DnaJ homolog subfamily A member 2 (DNAJA2), Homo sapiens [O60884] (entries 1 to 262 of 1049)

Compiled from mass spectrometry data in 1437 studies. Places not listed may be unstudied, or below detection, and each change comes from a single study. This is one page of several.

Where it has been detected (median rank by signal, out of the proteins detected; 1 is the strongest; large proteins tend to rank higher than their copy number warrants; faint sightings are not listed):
  epithelial cells	rank 150 of 2900 (1 study)
  Kasumi-1 cells	rank 200 of 4500 (3 studies, 190 to 240)
  SNU-C5 cells (Homo sapiens with Escherichia coli)	rank 290 of 9100 (1 study)
  T2 cells	rank 210 of 4700 (1 study)
  SNU-C5 cells	rank 270 of 8000 (1 study)
  cultured breast cell line	rank 290 of 6900 (1 study)
  1BR3-hTERT cells	rank 310 of 7400 (1 study)
  mammary xenograft tumor (Homo sapiens with Mus musculus)	rank 340 of 8100 (1 study)
  MAST109 cells	rank 360 of 8700 (1 study)
  Mast97 cells	rank 380 of 8700 (1 study)
  TIG-3 cells	rank 330 of 6700 (1 study)
  HaCaT cells (Homo sapiens with Human alphaherpesvirus 1)	rank 310 of 5800 (1 study)
  naive pluripotent stem cells	rank 290 of 4300 (1 study)
  OV81.2 cells	rank 400 of 7200 (1 study)
  KCNR cells	rank 450 of 8700 (1 study)
  fibroblasts (Homo sapiens with human cytomegalovirus)	rank 410 of 6600 (1 study)
  GP2d cells	rank 420 of 6200 (1 study)
  BLM cells	rank 470 of 7700 (1 study)
  iPSC-derived neuronal cells	rank 480 of 7600 (1 study)
  A549 cells (Homo sapiens with Simian adenovirus Y25 with Severe acute respiratory syndrome coronavirus 2)	rank 450 of 6400 (1 study)
  Patu-T cells	rank 290 of 2800 (1 study)
  MCF7 and T47D cells	rank 480 of 7400 (1 study)
  LN-18 cells	rank 270 of 2300 (1 study)
  RC-K8 cells	rank 530 of 7800 (1 study)
  SK-MEL-147 cells	rank 540 of 8000 (1 study)
  SCaBER cells	rank 450 of 5400 (1 study)
  KM12SM cells	rank 510 of 6700 (1 study)
  Merkel cell carcinoma xenograft tumor (Homo sapiens with Mus musculus)	rank 650 of 11000 (1 study)
  KM12C cells	rank 520 of 6800 (1 study)
  U251 cells	rank 470 of 5400 (3 studies, 230 to 590)
  Flp-In 293 cells	rank 560 of 7700 (1 study)
  iPSC-derived cardioids	rank 440 of 4600 (1 study)
  HK-2 cells	rank 440 of 4600 (2 studies, 120 to 770)
  NCI-H2030 cells	rank 500 of 5600 (2 studies, 400 to 590)
  HFFF-TERT fibroblasts (Homo sapiens with Human betaherpesvirus 5)	rank 550 of 7000 (2 studies, 420 to 680)
  SK-MEL-2 cells	rank 540 of 6600 (1 study)
  BJ fibroblasts	rank 340 of 2500 (1 study)
  OPM-2 cells	rank 610 of 8100 (1 study)
  astrocytes (Homo sapiens with Severe acute respiratory syndrome coronavirus 2)	rank 520 of 5600 (1 study)
  A2780 cells	rank 550 of 6100 (4 studies, 540 to 1500)
  pluripotent stem cells	rank 530 of 5600 (1 study)
  astrocytes (Homo sapiens with Human immunodeficiency virus 1 with Severe acute respiratory syndrome coronavirus 2)	rank 530 of 5600 (1 study)
  Flp-In T-REx 293 cells	rank 660 of 8300 (1 study)
  dermal microvascular endothelial cells	rank 590 of 6700 (2 studies, 570 to 620)
  HEK293 Flp-In cells	rank 670 of 8400 (1 study)
  Huh7 cells (Homo sapiens with MERS coronavirus)	rank 610 of 6900 (1 study)
  HFFF-TERT fibroblasts (Homo sapiens with human cytomegalovirus)	rank 570 of 5800 (1 study)
  HFFF2 cells (Homo sapiens with Human betaherpesvirus 5)	rank 620 of 6800 (1 study)
  TEX cells	rank 610 of 6800 (1 study)
  head and neck squamous cell carcinoma tumor	rank 730 of 9200 (1 study)
  Panc 10.05 cells	rank 570 of 5500 (1 study)
  SCC61 cells	rank 440 of 3300 (1 study)
  BT-20 cells	rank 600 of 6000 (2 studies)
  lymphoma cell lines	rank 740 of 9100 (1 study)
  A431/CCKBR cells	rank 460 of 3500 (1 study)
  ovarian clear cell carcinoma cells	rank 610 of 6100 (1 study)
  SW1990 cells	rank 660 of 7000 (1 study)
  LP-1 cells	rank 720 of 8100 (1 study)
  D283 Med cells	rank 780 of 9600 (1 study)
  urothelial cells	rank 690 of 7500 (1 study)
  cultured cancer cells	rank 740 of 8300 (1 study)
  RS4;11 cells	rank 620 of 5800 (1 study)
  HepAD38 cells	rank 540 of 4400 (1 study)
  HCCLM3 cells	rank 620 of 5800 (1 study)
  SNU-423 cells	rank 670 of 6600 (1 study)
  urothelial cells (Homo sapiens with BK polyomavirus)	rank 720 of 7500 (1 study)
  JeKo-1 cells	rank 610 of 5500 (1 study)
  Calu-3 cells	rank 720 of 7400 (2 studies, 710 to 720)
  293T cells (Homo sapiens with Severe acute respiratory syndrome coronavirus 2)	rank 720 of 7600 (1 study)
  OE33 cells	rank 560 of 4600 (2 studies, 420 to 710)
  JJN-3 cells	rank 770 of 8400 (1 study)
  HAP1 cells	rank 710 of 7000 (12 studies, middle half 600 to 860)
  giant cell tumor of bone cells	rank 710 of 7000 (1 study)
  neuroblastoma cells	rank 520 of 3800 (1 study)
  PSN1 cells	rank 810 of 8900 (1 study)
  OECM-1 cells	rank 700 of 6700 (1 study)
  SK-N-BE(2) cells (Homo sapiens with Human alphaherpesvirus 3)	rank 640 of 5600 (1 study)
  BeWo b30 cells	rank 550 of 4000 (1 study)
  osteosarcoma cells	rank 730 of 7100 (1 study)
  SQ20B cells	rank 490 of 3200 (1 study)
  blastocyst	rank 660 of 5800 (1 study)
  1321N1 cells	rank 910 of 11000 (1 study)
  A673 cells	rank 680 of 5900 (2 studies, 610 to 740)
  ML-2 cells	rank 670 of 5800 (1 study)
  KG-1 cells	rank 690 of 6000 (1 study)
  bile duct	rank 600 of 4600 (1 study)
  SET-2 cells	rank 680 of 5900 (1 study)
  NALM-6 cells	rank 800 of 8100 (1 study)
  HCT-15 cells	rank 690 of 5900 (2 studies, 670 to 700)
  cholangiocytes	rank 770 of 7500 (1 study)
  NCI-H23 cells	rank 660 of 5400 (2 studies, 530 to 790)
  retina	rank 580 of 4100 (2 studies, 540 to 610)
  embryoid bodies	rank 760 of 7200 (1 study)
  testis	rank 560 of 3900 (2 studies, 350 to 770)
  HUVEC-CS cells	rank 700 of 5900 (1 study)
  H1299 cells	rank 770 of 7300 (3 studies, 280 to 1100)
  SH-SY5Y cells	rank 760 of 7100 (15 studies, middle half 550 to 1100)
  OCI-AML3 cells	rank 600 of 4300 (3 studies, 360 to 710)
  trophoblast stem cells	rank 650 of 5200 (2 studies, 490 to 820)
  prostate cancer cells	rank 760 of 7100 (3 studies, 260 to 1400)
  cervical squamous cell carcinoma cells	rank 730 of 6300 (1 study)
  OV231 cells	rank 770 of 7200 (1 study)
  HT-1080 cells	rank 650 of 5000 (5 studies, 500 to 1000)
  trophectoderm-like cells	rank 850 of 8600 (1 study)
  A431 cells	rank 720 of 6200 (4 studies, 520 to 1300)
  hTERT RPE-1 cells	rank 780 of 7100 (3 studies, 520 to 780)
  A549-ACE2 cells (Homo sapiens with Severe acute respiratory syndrome coronavirus 2)	rank 690 of 5700 (3 studies, 490 to 1100)
  NB4 cells	rank 640 of 4900 (2 studies, 600 to 690)
  H460 cells	rank 640 of 4800 (2 studies, 360 to 920)
  SIG-M5 cells	rank 700 of 5800 (1 study)
  limbal epithelial stem cells	rank 590 of 4100 (1 study)
  SKM-1 cells	rank 720 of 6000 (1 study)
  gastric cancer cell lines	rank 800 of 7500 (1 study)
  SK-MEL-239 cells	rank 640 of 4700 (1 study)
  SK-N-BE(2) cells	rank 750 of 6600 (2 studies, 670 to 840)
  MDA-MB-468 cells	rank 700 of 5600 (5 studies, 470 to 1400)
  OCI-AML2 cells	rank 680 of 5200 (2 studies, 670 to 690)
  A1847 cells	rank 620 of 4400 (1 study)
  iPSC-derived cardiac cells	rank 780 of 6800 (1 study)
  MNT-1 cells	rank 720 of 5800 (2 studies, 680 to 750)
  MKN45 cells	rank 470 of 2400 (1 study)
  RKO cells	rank 690 of 5200 (9 studies, middle half 550 to 800)
  embryonic stem cells	rank 800 of 7100 (6 studies, 500 to 1500)
  KG-1a cells	rank 740 of 6000 (1 study)
  A549 cells (Homo sapiens with Influenza A virus)	rank 800 of 7100 (4 studies, 540 to 950)
  LPS141 cells	rank 780 of 6600 (1 study)
  HFFF-TERT fibroblasts	rank 790 of 6900 (2 studies, 660 to 930)
  EOL-1 cells	rank 730 of 5900 (1 study)
  induced pluripotent stem cells	rank 780 of 6700 (19 studies, middle half 660 to 920)
  Ewing sarcoma xenograft tumors (Homo sapiens with Mus musculus)	rank 720 of 5600 (1 study)
  OCI-AML5 cells	rank 740 of 5900 (1 study)
  interventricular septum	rank 710 of 5400 (1 study)
  LM2 cells	rank 820 of 7400 (1 study)
  HFFF-TERT fibroblasts (Homo sapiens with Vaccinia virus)	rank 800 of 6900 (2 studies, 650 to 960)
  intestinal epithelial cell monolayers	rank 720 of 5500 (1 study)
  amygdala	rank 400 of 1700 (1 study)
  HEL92.1.7 cells	rank 740 of 5800 (1 study)
  LS180 cells	rank 1000 of 11000 (1 study)
  cancer cell lines	rank 810 of 6900 (2 studies, 280 to 1300)
  SCC13 cells	rank 640 of 4400 (1 study)
  HEL cells	rank 720 of 5500 (1 study)
  GSC456 glioblastoma stem cells	rank 820 of 7000 (1 study)
  iPSC-derived neural cells	rank 900 of 8300 (1 study)
  pancreatic cancer cell lines	rank 580 of 3500 (1 study)
  C-28/I2 cells	rank 610 of 3800 (1 study)
  CD8+ CAR-T cells	rank 790 of 6400 (1 study)
  NBL-S cells	rank 620 of 3900 (1 study)
  PL-21 cells	rank 760 of 5700 (1 study)
  Jurkat cells	rank 750 of 5600 (19 studies, middle half 580 to 950)
  MRC-5 cells (Homo sapiens with Simian adenovirus Y25 with Severe acute respiratory syndrome coronavirus 2)	rank 770 of 5900 (1 study)
  HL-60 cells	rank 680 of 4600 (6 studies, 520 to 1400)
  telencephalic organoids	rank 770 of 5900 (1 study)
  hippocampal graft (Homo sapiens with Mus musculus)	rank 880 of 7600 (1 study)
  A549 cells	rank 790 of 6200 (32 studies, middle half 660 to 940)
  iPSC-derived neurons	rank 830 of 6800 (6 studies, 560 to 1500)
  A549 cells (Homo sapiens with Influenza B virus)	rank 740 of 5300 (1 study)
  LS1034 cells	rank 900 of 7900 (1 study)
  H9 embryonic stem cells	rank 690 of 4600 (1 study)
  JSQ-3 cells	rank 580 of 3300 (1 study)
  induced neurons	rank 780 of 5900 (5 studies, 340 to 1200)
  MD55A3 cells	rank 900 of 7700 (1 study)
  EBC-1 cells	rank 720 of 5000 (2 studies, 540 to 910)
  pancreatic neuroendocrine neoplasm	rank 860 of 7000 (1 study)
  neural stem cells	rank 940 of 8400 (2 studies, 760 to 1100)
  PLB-985 cells	rank 800 of 5900 (1 study)
  AC16 cells	rank 830 of 6500 (2 studies, 720 to 950)
  hematopoietic stem cells	rank 610 of 3500 (1 study)
  pluripotent stem cell-derived neurons	rank 660 of 4100 (1 study)
  A549-hACE2 cells (Homo sapiens with Severe acute respiratory syndrome coronavirus 2)	rank 850 of 6700 (1 study)
  Huh7 xenograft tumor (Homo sapiens with Mus musculus)	rank 690 of 4400 (1 study)
  K562 cells	rank 800 of 5900 (24 studies, middle half 680 to 1100)
  hESC-derived organoids	rank 890 of 7200 (1 study)
  HGEK-16 gingival keratinocytes (Homo sapiens with Aggregatibacter actinomycetemcomitans)	rank 600 of 3300 (1 study)
  low-grade serous ovarian carcinoma cell lines	rank 780 of 5500 (1 study)
  HCT116 cells	rank 760 of 5300 (33 studies, middle half 620 to 950)
  UT-7 cells	rank 800 of 5900 (1 study)
  AML cells	rank 810 of 5800 (4 studies, 430 to 1600)
  MIA PaCa-2 cells	rank 760 of 5100 (13 studies, middle half 700 to 800)
  SW1463 cells	rank 980 of 8600 (1 study)
  OVCAR-8 cells	rank 820 of 6000 (3 studies, 560 to 1100)
  iPSC-derived cortical neurons	rank 790 of 5500 (2 studies, 690 to 880)
  Ramos cells	rank 710 of 4500 (5 studies, 560 to 950)
  MOLM-13 cells	rank 810 of 5800 (3 studies, 660 to 1300)
  iPSC-derived myoblasts	rank 810 of 5700 (1 study)
  293T cells	rank 780 of 5400 (2 studies, 750 to 810)
  A549-hACE2 cells	rank 870 of 6700 (1 study)
  SD-1 cells	rank 810 of 5700 (1 study)
  SKOV3-IP1 cells	rank 850 of 6300 (1 study)
  renal proximal tubular epithelial cells (Homo sapiens with BK polyomavirus)	rank 930 of 7500 (1 study)
  enteroids	rank 860 of 6300 (1 study)
  prefrontal cortex	rank 770 of 5000 (2 studies, 730 to 800)
  143B cells	rank 730 of 4500 (1 study)
  leukemic stem/progenitor cells	rank 960 of 7800 (1 study)
  Huh7 cells (Homo sapiens with SARS coronavirus)	rank 880 of 6500 (1 study)
  renal proximal tubular epithelial cells	rank 950 of 7500 (1 study)
  A375 cells	rank 840 of 5800 (15 studies, middle half 700 to 880)
  retinal pigment epithelium	rank 930 of 7100 (1 study)
  stem cell-derived cerebral organoids	rank 830 of 5600 (1 study)
  THP-1 cells (Homo sapiens with Semliki Forest virus)	rank 780 of 4900 (1 study)
  imBMEP-A cells	rank 660 of 3500 (1 study)
  U937 cells	rank 820 of 5400 (6 studies, 540 to 880)
  NCI-H292 cells	rank 860 of 6000 (1 study)
  synovial membrane	rank 930 of 7000 (1 study)
  A549-ACE2 cells	rank 840 of 5700 (3 studies, 500 to 1100)
  2-cell embryo	rank 870 of 6100 (1 study)
  cortical organoids	rank 780 of 4800 (5 studies, 520 to 960)
  SU-DIPGXIII cells	rank 570 of 2600 (1 study)
  BE(2)-C cells	rank 830 of 5400 (2 studies, 790 to 870)
  RD cells (Homo sapiens with Enterovirus A71)	rank 580 of 2600 (1 study)
  MEL202 R625G-DEG cells	rank 1000 of 7900 (1 study)
  LX-2 cells	rank 970 of 7300 (2 studies, 960 to 980)
  kidney tubular epithelial cells	rank 1100 of 9200 (1 study)
  RT-112 cells	rank 580 of 2600 (2 studies, 440 to 730)
  cerebral organoids	rank 870 of 5700 (8 studies, middle half 560 to 1000)
  RCC4 cells	rank 920 of 6300 (1 study)
  HGEK-16 gingival keratinocytes (Homo sapiens with Aggregatibacter aphrophilus)	rank 670 of 3300 (1 study)
  N/TERT keratinocytes	rank 790 of 4700 (1 study)
  Calu-3 cells (Homo sapiens with Severe acute respiratory syndrome coronavirus 2)	rank 1000 of 7400 (4 studies, 600 to 1600)
  carotid atherosclerotic plaque	rank 770 of 4400 (1 study)
  NLF cells	rank 690 of 3600 (1 study)
  U1 cells (Homo sapiens with Human immunodeficiency virus 1)	rank 930 of 6400 (1 study)
  B-ALL cells	rank 500 of 1800 (1 study)
  NCI-H1975 cells	rank 870 of 5500 (2 studies, 540 to 1200)
  MV4-11 cells	rank 930 of 6300 (6 studies, 670 to 1300)
  NCI-H1568 cells	rank 990 of 7200 (1 study)
  SaOS-2 cells	rank 860 of 5400 (2 studies, 700 to 1000)
  chronic lymphocytic leukemia cells	rank 730 of 3800 (3 studies, 700 to 2100)
  HaCaT cells	rank 820 of 4900 (6 studies, 310 to 1100)
  right atrium	rank 860 of 5200 (2 studies, 820 to 890)
  brainstem	rank 750 of 4000 (1 study)
  ME-1 cells	rank 900 of 5800 (1 study)
  HCC1937 cells	rank 760 of 4100 (1 study)
  HEK293 cells	rank 880 of 5500 (52 studies, middle half 760 to 1100)
  colorectal cancer organoids	rank 810 of 4600 (4 studies, 520 to 2000)
  MCF7-TR cells	rank 670 of 3100 (1 study)
  NCI-H1650 cells	rank 690 of 3300 (1 study)
  HGEK-16 gingival keratinocytes	rank 660 of 3100 (1 study)
  double-positive cells	rank 900 of 5800 (1 study)
  mobilized peripheral blood CD34+ cells	rank 1100 of 8300 (1 study)
  ERα-CALUX cells	rank 820 of 4700 (1 study)
  embryo	rank 410 of 1200 (1 study)
  AGS cells	rank 870 of 5300 (3 studies, 720 to 900)
  neural progenitor cells	rank 970 of 6500 (4 studies, 680 to 1200)
  A375R cells	rank 910 of 5600 (1 study)
  fibroblasts (Homo sapiens with Human betaherpesvirus 5)	rank 1000 of 6900 (1 study)
  SW480 cells	rank 980 of 6500 (9 studies, middle half 800 to 1200)
  neurons	rank 920 of 5800 (1 study)
  U2OS cells	rank 860 of 5000 (19 studies, middle half 540 to 1100)
  HEK293T cells	rank 880 of 5200 (47 studies, middle half 700 to 1200)
  SF188 cells	rank 640 of 2800 (1 study)
  ARPE-19 cells	rank 990 of 6600 (2 studies, 900 to 1100)
  differentiated neurons	rank 690 of 3200 (1 study)
  KBM-7 cells	rank 1100 of 7500 (1 study)
  colon cancer cells	rank 960 of 6100 (1 study)
  NB1 cells	rank 1100 of 8300 (2 studies, 1100 to 1200)
  stem cell-derived islets	rank 840 of 4700 (1 study)
  placenta barrier model	rank 1000 of 7000 (1 study)
  THP-1 macrophages (Homo sapiens with Vaccinia virus)	rank 1000 of 7200 (1 study)
  differentiated neural progenitor cells	rank 960 of 5900 (1 study)
  SW620 cells	rank 880 of 5000 (6 studies, 410 to 1100)
  RPMI-8226 cells	rank 870 of 4900 (3 studies, 840 to 1000)
  THP-1 cells	rank 850 of 4600 (18 studies, middle half 710 to 1100)